## Arhgap28 Rho GTPase-activating protein 28 in Mus musculus

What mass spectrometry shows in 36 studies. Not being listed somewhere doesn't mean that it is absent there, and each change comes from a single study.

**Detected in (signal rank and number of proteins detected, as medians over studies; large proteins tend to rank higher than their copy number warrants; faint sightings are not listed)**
podocytes	#590 of 3500 (1 study)
ovary	#980 of 7900 (1 study)
glomeruli	#1200 of 9700 (1 study)
oocytes	#1500 of 3900 (3 studies, 1400 to 2400)
full-grown oocytes	#1700 of 3800 (2 studies, 1400 to 1900)
glomerulus	#2200 of 6100 (3 studies, 2200 to 3100)
late 1-cell embryo	#2400 of 5200 (2 studies, 1800 to 3000)
MII oocytes	#2400 of 5200 (2 studies, 1900 to 3000)
embryo head	#2900 of 7400 (1 study)
late 2-cell embryo	#2600 of 5200 (2 studies, 2100 to 3100)
anterior presomitic mesoderm	#3200 of 7500 (1 study)
somites	#3200 of 7500 (1 study)
kidney glomerulus	#3500 of 8800 (1 study)
head	#3200 of 5800 (1 study)
calvarial osteoblasts	#3000 of 4800 (1 study)
posterior presomitic mesoderm	#3900 of 7400 (1 study)
NIH-3T3 cells	#3600 of 6200 (2 studies, 2900 to 4400)
muscle stem cells	#3800 of 6900 (1 study)
B16-F10 cells	#4100 of 7400 (1 study)
embryonic fibroblasts	#4000 of 6900 (6 studies, 940 to 6300)
dorsal root ganglion	#4700 of 8800 (2 studies, 4500 to 4900)
fibroblasts	#4600 of 7900 (1 study)
lung	#5200 of 9100 (2 studies, 4700 to 5700)

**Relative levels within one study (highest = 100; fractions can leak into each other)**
late 1-cell embryo 100, MII oocytes 100, late 2-cell embryo 77, 4-cell embryo 65, down to blastocyst 27

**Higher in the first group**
postnatal day 15 vs day 10, in oocytes isolated from mouse ovaries: 3.6x (n=6)

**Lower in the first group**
blastocyst vs full-grown oocyte, in blastocysts from C57BL/6J female x PWK/PhJ male mice, cultured in vitro from 8-cell embryos vs full-grown oocytes of C57BL/6J female mice: quantified only in Full-grown oocyte (n=2)
4F mini-oocytes (day 21) vs in vivo fully grown oocytes, in oocyte-like cells (mini-oocytes) induced in culture from mouse embryonic stem cells vs fully grown oocytes collected from ovaries of mice: quantified only in In vivo oocytes (n=3)
8F mini-oocytes (day 21) vs in vivo fully grown oocytes, in oocyte-like cells (mini-oocytes) induced in culture from mouse embryonic stem cells vs fully grown oocytes collected from ovaries of mice: quantified only in In vivo oocytes (n=3)

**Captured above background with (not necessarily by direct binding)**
BirA*-LSD1 pull-down vs BirA*-NLS, retinoic acid for 66 h, in streptavidin pull-downs from mouse embryonic stem cells stably expressing BirA* fusion proteins: 2.8x (n=4)
Advillin-Cre TurboID vs Cre-negative control, both given biotin water, in streptavidin pull-downs from plantar paw skin of adult mice fed biotin water: quantified only in TurboID peripheral terminals (n=9)

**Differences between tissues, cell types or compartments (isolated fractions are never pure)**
nucleus vs whole cell input, in mouse neural stem cells: 4x lower (n=4)

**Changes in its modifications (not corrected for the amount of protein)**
S53 phosphorylation (Q8BN58): JAK2 V617F vs wild-type JAK2, both untreated, in mouse Ba/F3 pro-B cells expressing JAK2: 2.8x higher (n=4)
S53 phosphorylation (Q8BN58): EPO vs untreated, wild-type JAK2, in mouse Ba/F3 pro-B cells expressing JAK2: 3.1x higher (n=4)
S53 phosphorylation (Q8BN58): ruxolitinib and EPO vs EPO alone, wild-type JAK2, in mouse Ba/F3 pro-B cells expressing JAK2: 1.6x lower (n=4)
S53 phosphorylation (Q8BN58): etoposide (0.5 µM, 4 h) vs untreated, in mouse embryonic stem cells grown in SILAC medium: 1.7x higher (n=2)
S56 phosphorylation (Q8BN58): JAK2 V617F vs wild-type JAK2, both untreated, in mouse Ba/F3 pro-B cells expressing JAK2: 2.8x higher (n=4)
S56 phosphorylation (Q8BN58): EPO vs untreated, wild-type JAK2, in mouse Ba/F3 pro-B cells expressing JAK2: 2.7x higher (n=4)
S56 phosphorylation (Q8BN58): Ybx1 shRNA knockdown vs non-targeting shRNA, in mouse Ba/F3 pro-B cells expressing JAK2 V617F: 1.6x higher (n=4)
S63 phosphorylation (Q8BN58): JAK2 V617F vs wild-type JAK2, both untreated, in mouse Ba/F3 pro-B cells expressing JAK2: 3.6x higher (n=4)
S63 phosphorylation (Q8BN58): Ybx1 shRNA knockdown vs non-targeting shRNA, in mouse Ba/F3 pro-B cells expressing JAK2 V617F: 1.9x higher (n=4)
S640 phosphorylation (Q8BN58): day 3 vs day 1 after plating, Erk1 R84H, in mouse NIH3T3 cell clones stably expressing human Erk1: 2.6x lower (n=3)
S640 phosphorylation (Q8BN58): BVD-523 vs no inhibitor, Erk1 R84S, day 3, in mouse NIH3T3 cell clones stably expressing human Erk1: 6x lower (n=3)
T160 and/or T164 phosphorylation (Q8BN58): ruxolitinib and EPO vs EPO alone, wild-type JAK2, in mouse Ba/F3 pro-B cells expressing JAK2: 2.2x higher (n=4)